## NADH-cytochrome b5 reductase 1 (CBR1), Saccharomyces cerevisiae

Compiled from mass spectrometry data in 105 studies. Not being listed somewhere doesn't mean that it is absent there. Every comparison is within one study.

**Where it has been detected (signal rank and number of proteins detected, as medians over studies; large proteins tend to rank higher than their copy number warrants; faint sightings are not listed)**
cultured cells	rank 590 of 3000 (84 studies, middle half 480 to 800)
colonies	rank 680 of 2500 (1 study)
meiotic cells	rank 870 of 2600 (1 study)

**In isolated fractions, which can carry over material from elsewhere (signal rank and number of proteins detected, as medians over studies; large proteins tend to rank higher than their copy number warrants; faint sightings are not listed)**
cultured cells, ER membranes, Elo3 immunoisolation	rank 41 of 2100 (1 study)
cultured cells, vacuolar membrane	rank 59 of 2600 (1 study)
cultured cells, ER membranes, Rtn1 immunoisolation	rank 47 of 1600 (1 study)
cultured cells, 6,000 g pellet	rank 170 of 4000 (1 study)
cultured cells, carbonate-washed membranes	rank 160 of 2900 (1 study)
cultured cells, 3,000 g pellet	rank 250 of 3900 (1 study)
cultured cells, 1,000 g pellet	rank 270 of 3900 (1 study)
cultured cells, vacuoles	rank 170 of 1600 (4 studies, 86 to 220)
cultured cells, nucleus	rank 270 of 3400 (2 studies, 110 to 430)
cultured cells, mitochondria	rank 260 of 2700 (6 studies, 140 to 420)
cultured cells, 12,000 g pellet	rank 300 of 3600 (1 study)
cultured cells, insoluble fraction	rank 300 of 3000 (2 studies, 270 to 340)
cultured cells, crude membranes	rank 440 of 3500 (1 study)
cultured cells, soluble fraction	rank 400 of 1800 (1 study)
cultured cells, ribosomes	rank 430 of 1900 (1 study)
cultured cells, chromatin	rank 780 of 4300 (2 studies, 360 to 1200)
cultured cells, 24,000 g pellet	rank 740 of 3400 (1 study)

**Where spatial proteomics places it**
endoplasmic reticulum (UniProt gives mitochondrion)	yeast cells

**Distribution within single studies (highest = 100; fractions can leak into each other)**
fractions of cultured cells: ER membranes, Rtn1 immunoisolation 100, carbonate-washed membranes 22, crude membranes 10, whole 5
fractions of cultured cells: 6,000 g pellet 100, 3,000 g pellet 85, 1,000 g pellet 73, 12,000 g pellet 38, down to cytosol 1

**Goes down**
nitrogen limitation (C/N 30) vs carbon limitation, in Saccharomyces cerevisiae chemostat cultures at dilution rate 0.2 per hour: 1.4x (n=2)
nitrogen limitation (C/N 50) vs carbon limitation, in Saccharomyces cerevisiae chemostat cultures at dilution rate 0.2 per hour: 1.6x (n=2)
42 °C for 60 min vs 25 °C, Hsf1-depleted Msn2/4-deleted cells, in Saccharomyces cerevisiae cells: 2x (n=3)
desiccated and rehydrated soluble fraction vs total lysate, in clarified lysate of Saccharomyces cerevisiae BY4742 cells from log-phase culture: 3.6x (n=3)
prior heat shock vs no heat shock, 1 h glucose starvation, in haploid Saccharomyces cerevisiae cells grown in SCD medium: 1.6x (n=4)

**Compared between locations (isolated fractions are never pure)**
Elo3-isolated ER membranes vs whole cell lysate, in Saccharomyces cerevisiae cells expressing Elo3 bait grown in SCD complete medium: 16x higher (n=3)
Rtn1-isolated ER membranes vs whole cell lysate, in Saccharomyces cerevisiae cells expressing Rtn1 bait grown in SCD complete medium: 14x higher (n=3)

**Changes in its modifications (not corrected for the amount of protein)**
S91 phosphorylation (P38626): nitrogen starvation vs exponential growth, wild type, in Saccharomyces cerevisiae wild-type cells grown in synthetic dextrose complete medium: 2.6x higher (n=6)